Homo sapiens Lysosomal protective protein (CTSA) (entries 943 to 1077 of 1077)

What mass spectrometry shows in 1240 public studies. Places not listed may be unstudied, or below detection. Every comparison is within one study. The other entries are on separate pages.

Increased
- RMC-7977 (168 h) vs DMSO — human PANC-1 pancreatic cancer cells — 1.6x (n=3)
- acinar cell carcinoma vs normal — formalin-fixed paraffin-embedded pancreas tissue from people — 1.6x (n=9)
- pancreatoblastoma vs normal — formalin-fixed paraffin-embedded pancreas tissue from people — 1.5x (n=9)
- pancreatic ductal adenocarcinoma vs normal — formalin-fixed paraffin-embedded pancreas tissue from people — 1.5x (n=9)
- 500 nM brequinar (7 days) vs DMSO — human PaTu-8902 pancreatic cancer cells — 1.8x (n=3)
- 5 uM brequinar (7 days) vs DMSO — human PaTu-8902 pancreatic cancer cells — 2.3x (n=3)
- 5 uM brequinar (24 h) vs DMSO — human PaTu-8988T pancreatic cancer cells — 1.4x (n=3)
- day 3 vs day 0 of neuronal induction, 2D culture — human ReNcell neural stem cells differentiated into neurons — 1.3x (n=2)
- day 8 vs day 0 of neuronal induction, 2D culture — human ReNcell neural stem cells differentiated into neurons — 1.3x (n=2)
- day 18 vs day 0 of neuronal induction, 2D culture — human ReNcell neural stem cells differentiated into neurons — 1.8x (n=2)
- day 3 vs day 0 of neuronal induction, 3D culture — human ReNcell neural stem cells differentiated into neurons — 1.5x (n=2)
- day 8 vs day 0 of neuronal induction, 3D culture — human ReNcell neural stem cells differentiated into neurons — 1.3x (n=2)
- palbociclib 6 days vs 2 days — human RPE1 cells arrested in G1 with palbociclib — 1.4x (n=3)
- FLCN knockout vs FLCN wild-type — human RPTEC/TERT1 renal proximal tubular epithelial cells — 1.9x (n=3)
- retinoic acid (7 days) vs vehicle — human SH-SY5Y neuroblastoma cells — 2.9x (n=3)
- differentiated vs undifferentiated, wild type — human SH-SY5Y neuroblastoma cells — 1.5x (n=3)
- FT671 vs DMSO, undifferentiated — human SH-SY5Y neuroblastoma cells — 2.1x (n=3)
- retinoic acid in 10% FBS for 6 days vs undifferentiated — human SH-SY5Y neuroblastoma cells — 2.6x (n=3)
- retinoic acid then retinoic acid plus TPA in 10% FBS for 6 days vs undifferentiated — human SH-SY5Y neuroblastoma cells — 2x (n=3)
- retinoic acid in 3% FBS for 6 days vs undifferentiated — human SH-SY5Y neuroblastoma cells — 1.8x (n=3)
- retinoic acid then retinoic acid plus TPA in 3% FBS for 6 days vs undifferentiated — human SH-SY5Y neuroblastoma cells — 1.8x (n=3)
- differentiation for 10 days vs undifferentiated, wild type — human SH-SY5Y neuroblastoma cells — 2.5x (n=3)
- abrocitinib 4 weeks vs before treatment, lesional skin — skin tape strips from adults with moderate-to-severe atopic dermatitis, abrocitinib arm — 3.3x (n=11)
- GPX1 shRNA knockdown vs non-targeting control shRNA — human T-5H-FC#1 myxoid liposarcoma model cells transduced with lentiviral shRNA, grown as adherent monolayer cultures — 2x (n=3)
- PMA-differentiated M0 macrophages vs undifferentiated THP-1 monocytes — PMA-differentiated human THP-1 macrophages vs human THP-1 cells — 4.3x (n=3)
- H2O2 (60 min) vs untreated — chromatin fraction of human U2OS cells — 1.6x (n=4)
- TNF plus Smac mimetic plus IDN-6556 (3 h) vs untreated — culture supernatant of human U937 cells — 4.5x (n=4)
- IDN-6556 added to TNF plus Smac mimetic (3 h) — culture supernatant of human U937 cells — 5.2x (n=4)
- TBXT-inhibiting DARPin D4 vs control DARPin E3_5, both with non-targeting sgRNA — human UM-Chor1 chordoma cells expressing Cas9 — 3.1x (n=3)
- TBXT-inhibiting DARPin D4 vs control DARPin E3_5, both with IGFBP3 knockout — human UM-Chor1 chordoma cells expressing Cas9 — 2.8x (n=3)
- recipients 4 weeks after transplantation vs donors before transplantation — urine of people in living kidney transplantation — 1.8x (n=23)
- reconditioning with whole blood vs decellularized — tissue-engineered human veins — 1.3x (n=15)
- TA shRNA knockdown vs no knockdown, both with doxycycline for 9 days — human WaGa Merkel cell carcinoma cells — 1.6x (n=3)
- GRASP55 knockout vs wild type — secreted proteins in culture medium of human WI-26 fibroblasts — 2.9x (n=4)
- aging vs control — human WI-38 fibroblast cells — 3.2x

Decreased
- SARS-CoV-2 infection (24 h) vs uninfected — human A549-ACE2 cells — 1.3x (n=2)
- term vs second trimester gestation — extracellular vesicles isolated from human amniotic fluid — 14x (n=6)
- Crohn's disease affected area vs control — ascending colon biopsies from pediatric patients — 1.7x (n=32)
- ulcerative colitis affected area vs control — ascending colon biopsies from pediatric patients — 2.1x (n=30)
- Crohn's disease affected area vs non-affected area — ascending colon biopsies from pediatric patients — 1.6x (n=32)
- BT-549 triple-negative breast cancer cells vs non-tumorigenic MCF-10A cells — human BT-549 breast cancer cells vs human MCF-10A breast epithelial cells — 17x (n=9)
- RS-35d (20 µM, 24 h) vs DMSO vehicle — human BxPC-3 pancreatic ductal adenocarcinoma cells — 3.6x (n=3)
- 3D culture vs 2D culture — human C3A hepatocellular carcinoma cells — 2x (n=3)
- SARS-CoV-2 infection (24 h) vs mock — human Calu-3 cells — 1.6x (n=3)
- colorectal cancer tumor vs adjacent normal tissue — colon tissue from colorectal cancer patients — 1.7x (n=45)
- colorectal adenocarcinoma vs matched benign colonic mucosa — colorectal adenocarcinoma tissue of colorectal cancer patients vs colonic mucosa of colorectal cancer patients — 1.6x (n=15)
- 1% O2 vs 20% O2 for 7 days — primary human coronary artery endothelial cells cultured for 7 days — 1.9x (n=5)
- cysteine vs untreated — human cultured cells — 1.6x (n=3)
- 10 uM niclosamide vs DMSO — human foreskin fibroblasts (HFF) — 2.6x (n=3, technical repeats)
- HSV-1 infection 48 h vs 0 h — human gingival fibroblasts cultured in vitro — 1.6x (n=3)
- LYSET knockout vs wild type — lysosomes purified from human HEK293T cells — 26x (n=3)
- HNF4A DNA-binding domain deletion vs wild type, at day 16 — immature hepatocytes (day 16 of differentiation) derived from human embryonic stem cells — 2.3x (n=4)
- MVA infection with cytosine arabinoside (18 h) vs mock-infected — human HFFF-TERT telomerase-immortalised foreskin fibroblasts — 1.4x (n=2)
- 5 uM alpha-amanitin (24 h) vs DMSO control — secretome (conditioned medium) of human Huh-7 cells — 1.8x (n=2)
- iPSC 201B7 vs parental dermal fibroblasts — human induced pluripotent stem cells 201B7 vs human dermal fibroblasts HDF1388 in culture — 7.7x (n=3)
- passage 0 vs day 17 of differentiation — human induced pluripotent stem cells differentiated into keratinocytes in culture — 2.2x (n=5)
- HSV-1 (MOI 0.1, 5 days) vs mock infection — human iPSC-derived (KOLF2.1J) neurons differentiated for 21 days — 1.8x (n=3)
- chronic BRAF-inhibitor resistant vs parental, both DMSO-treated — human K029A melanoma cells — 2x (n=3)
- ATP6V1E1 knockdown vs non-targeting control — lysosomes isolated by Lyso-IP from human K562 CRISPRi cells (total lysosomal extract) — 3.1x (n=3)
- imatinib-resistant ImR vs parental K562, both drug-free — human K562 chronic myeloid leukemia cells and their imatinib-resistant derivative ImR — 1.4x (n=4)
- LNCaP prostate cancer cells vs benign RWPE-1 cells, both in MEM — human LNCaP prostate cancer cells vs human RWPE-1 benign prostate epithelial cells — 1.5x (n=3)
- TGF-β1 vs untreated — human LX-2 hepatic stellate cell line lysates — 1.5x (n=6)
- stimulation (anti-CD3/CD28, IL-12, IL-18, 18 h) vs IL-2 only — IL-2 expanded human MAIT cells isolated from blood and cultured — 3.1x (n=4)
- ruxolitinib vs untreated, both in hypoxia (1% O2) — mitochondria isolated from human MCF-7 cells — 2.2x
- CPYPP (10 µM, 24 h) vs untreated — human MDA-MB-435 cells — 1.8x (n=2)
- M1 polarization (LPS + IFN-gamma) vs M2 polarization (IL-4 + IL-13) — in vitro polarized macrophages derived from blood monocytes of healthy donors — 2.6x (n=3)
- SHP099 vs DMSO — conditioned medium of human pancreatic stellate cells — 1.7x (n=3)
- 48 h after enzymatic dissociation vs undissociated monolayer — human induced pluripotent stem cell-derived retinal pigment epithelium monolayers — 1.5x (n=3)
- enlarged cells vs contact-inhibited cells, both in palbociclib for 6 days — human RPE1 cells arrested in G1 with palbociclib — 2.8x (n=3)
- KSFM vs MEM culture medium in RWPE-1 cells — human RWPE-1 benign prostate epithelial cells — 2.2x (n=3)
- VZV infection (30 h) vs uninfected — human SK-N-BE2 neuroblastoma cells — 1.5x (n=4)
- West Nile virus infection vs mock — human SK-N-SH neuroblastoma cells — 1.7x (n=3)
- SW620 vs SW480 cells — human SW620 colorectal adenocarcinoma cells vs human SW480 colorectal adenocarcinoma cells — 1.4x (n=3)
- chronic vs acute stimulation at day 6 — in vitro stimulated primary human T cells — 4.8x (n=3)
- chronic vs acute stimulation at day 8 — in vitro stimulated primary human T cells — 3.9x (n=3)
- 20 nm ammonium gold nanoparticles (15 µg/mL, 24 h) vs untreated — undifferentiated human THP-1 monocytic cells — 1.5x (n=3)
- Semliki Forest virus infection vs mock — human THP-1 cells — 1.9x (n=4)
- chloroquine vs untreated — small extracellular vesicles from human triple-negative breast cancer cells — 1.5x (n=3)
- chloroquine vs untreated, both in MAP1LC3B knockout — small extracellular vesicles from human triple-negative breast cancer cells — 1.3x (n=2)
- DON vs untreated — human U1 promonocytic cells latently infected with HIV-1 — 1.4x (n=3)
- DON plus prostratin vs untreated — human U1 promonocytic cells latently infected with HIV-1 — 1.4x (n=3)
- CPSF6 knockdown vs non-silencing control, both at 37 °C — human U-2 OS osteosarcoma cells — 1.9x (n=4)
- CPSF6 knockdown vs non-silencing control, both at 32 °C — human U-2 OS osteosarcoma cells — 1.5x (n=4)
- CPSF6 knockdown vs non-silencing control, both at 39 °C — human U-2 OS osteosarcoma cells — 2x (n=4)
- 32 °C vs 37 °C in non-silencing control cells — human U-2 OS osteosarcoma cells — 1.7x (n=4)

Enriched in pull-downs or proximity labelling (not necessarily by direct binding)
- HA-calnexin pull-down vs HA tag alone, mock-infected — anti-HA pull-downs from human A549 cells constitutively expressing HA-tagged proteins — quantified only in CNX mock (n=4)
- TMEM192-HA Lyso-IP of wild type cells vs cells without HA tag — anti-HA Lyso-IP from human ARPE19 cells — 9.4x (n=4)
- anti-PD-L1 proximity biotinylation pull-down vs IgG1 isotype control — streptavidin pull-downs of surface proximity-biotinylated proteins from human BLM melanoma cells — 3x (n=3)
- nanoparticle set B enrichment vs no nanoparticles — human cerebrospinal fluid peptides in the flow-through of mixed-mode anion exchange glycopeptide enrichment — 4.4x (n=2)
- 3xFLAG-AMBRA1 pull-down vs 3xFLAG alone — anti-FLAG pull-downs from human CHLA-06 atypical teratoid rhabdoid tumor cells — quantified only in CHLA06 AMBRA1 (n=5)
- 3xFLAG-AMBRA1 pull-down vs 3xFLAG alone, both with pevonedistat — anti-FLAG pull-downs from human CHLA-06 atypical teratoid rhabdoid tumor cells — 2.1x (n=5)
- x-alk-IAA probe with UV vs without UV — neutravidin pull-downs of clicked probe-labeled proteins from human epithelial cancer cells — quantified only in x-alk-IAA UV (n=4)
- x-alk-TA probe with UV vs without UV — neutravidin pull-downs of clicked probe-labeled proteins from human epithelial cancer cells — 4.5x (n=4)
- HA lysosome IP vs FLAG control IP, both DMSO-treated — lysosome immunoprecipitates (LysoIP, HA-tagged) from patient-derived glioblastoma stem-like cells vs FLAG-tag control immunoprecipitates from patient-derived glioblastoma stem-like cells — quantified only in HA DMSO (n=4)
- HA lysosome IP vs FLAG control IP, both mepazine-treated — lysosome immunoprecipitates (LysoIP, HA-tagged) from patient-derived glioblastoma stem-like cells vs FLAG-tag control immunoprecipitates from patient-derived glioblastoma stem-like cells — 26x (n=4)
- FLAG-SCRIB pull-down vs control pull-down — anti-FLAG pull-downs from human HEK293T cells — quantified only in SCRIB bait (n=9)
- TMEM192-3xHA vs TMEM192-2xFLAG IP, in parental cells — lysosome immunoprecipitations from human 293T cells expressing tagged TMEM192 — 710x (n=4)
- TMEM192-3xHA vs TMEM192-2xFLAG IP, in TECPR2 mutant cells — lysosome immunoprecipitations from human 293T cells expressing tagged TMEM192 — 850x (n=4)
- N3pSof probe (100 µM) vs DMSO — probe-labelled protein enrichments from human HEK293T cells — 16x (n=4)
- N3pSof probe (200 µM) vs DMSO — probe-labelled protein enrichments from human HEK293T cells — 12x (n=4)
- proN6pA probe (100 µM) vs DMSO — probe-labelled protein enrichments from human HEK293T cells — 29x (n=4)
- wild-type SGTA-BioID2 vs Myc-BioID2 — streptavidin pull-downs of biotinylated proteins from SGTA-knockout human HepG2 cells expressing BioID2 fusions — quantified only in SGTA wild-type (n=3)
- UBL+TPR mutant SGTA-BioID2 vs Myc-BioID2 — streptavidin pull-downs of biotinylated proteins from SGTA-knockout human HepG2 cells expressing BioID2 fusions — quantified only in SGTA UBL+TPR mutant (n=3)
- 3D spheres enriched for cancer stem cells vs adherent 2D culture — primary high-grade serous ovarian cancer cells derived from patient ascites and cultured ex vivo — 2.6x (n=10)

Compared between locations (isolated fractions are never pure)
- embryonal carcinoma cells vs foreskin fibroblasts — Homo sapiens — 2.1x lower (n=3)
- late vs early endosomes, infected without amphotericin B — Homo sapiens A549 cells — 4.9x higher (n=3)
- blood outgrowth endothelial cells vs umbilical vein endothelial cells, both untreated — Homo sapiens — 1.8x higher (n=3)
- extracellular vesicles vs neat plasma — Homo sapiens blood plasma — 2.6x higher (n=2, technical repeats)
- immune-enriched vs tumor-enriched cellular neighborhood — archival FFPE triple-negative breast cancer tissue, laser-microdissected cellular neighborhoods — 3.5x higher (n=4)
- extracellular vesicles vs input CSF — Homo sapiens cerebrospinal fluid — 3.3x higher (n=2, technical repeats)
- cultured fibroblasts vs cultured keratinocytes — Homo sapiens — 2.2x higher (n=5)
- exomeres vs extracellular vesicle pellet, 2D culture — conditioned medium of human DiFi colorectal cancer cells — 3.5x higher (n=3)
- supermeres vs extracellular vesicle pellet, 2D culture — conditioned medium of human DiFi colorectal cancer cells — 3.8x higher (n=3)
- exomeres vs extracellular vesicle pellet, 3D culture — conditioned medium of human DiFi colorectal cancer cells — 2.6x higher (n=3)
- supermeres vs extracellular vesicle pellet, 3D culture — conditioned medium of human DiFi colorectal cancer cells — 2.4x higher (n=3)
- embryonic stem cells vs foreskin fibroblasts — Homo sapiens — 7x lower (n=3)
- fibroblasts vs embryonic stem cells — Homo sapiens — 5.6x higher (n=3)
- fibroblasts vs iPSCs — Homo sapiens — 6.7x higher (n=3)
- foreskin fibroblasts vs H9 embryonic stem cells — Homo sapiens — 2.9x higher (n=3)
- foreskin fibroblasts vs HS980 embryonic stem cells — Homo sapiens — 2.4x higher (n=3)
- nuclear vs cytoplasmic fraction, mock-infected — Homo sapiens foreskin fibroblasts — 1.8x higher (n=3)
- immortalized HCMEC/D3 cells vs primary HBMVEC — Homo sapiens — 1.7x lower (n=3)
- HCT116 vs HCT15 cells, both with BSA vehicle — Homo sapiens — 1.6x higher (n=6)
- nuclear fraction vs cytoplasmic fraction — Homo sapiens HEK293F cells — quantified only in cytoplasm input (n=4)
- microsomes vs cell lysate — human HEK293T cells expressing cleavable epitope-tagged REEP5 — 1.6x higher (n=3)
- hepatic stellate cells vs hepatocytes — Homo sapiens — 2.1x higher (n=3)
- HepG2 cells vs PH5CH hepatocytes — Homo sapiens — 2.7x higher (n=3)
- HT-29 cells vs iPSCs — Homo sapiens — 2.4x higher (n=3)
- HUVECs vs iPSCs — Homo sapiens — 6.1x higher (n=3)
- neurites vs somata, wild-type ZNF804A — Homo sapiens iPSC-derived cortical neurons — 1.9x lower (n=5)
- KURAMOCHI vs NIHOVCAR3 cells — Homo sapiens — 1.5x higher (n=6)
- MoVes vs small EVs — extracellular vesicles from human MDA-MB-231 breast cancer cells — 2.4x higher (n=3)
- RKO cells vs iPSCs — Homo sapiens — 1.9x higher (n=3)
- SCC-25 cells vs HSC-6 cells — Homo sapiens — 2.7x lower (n=3)
- fibroblast-like synoviocytes vs mesenchymal stromal cells — Homo sapiens — 4.7x higher (n=5)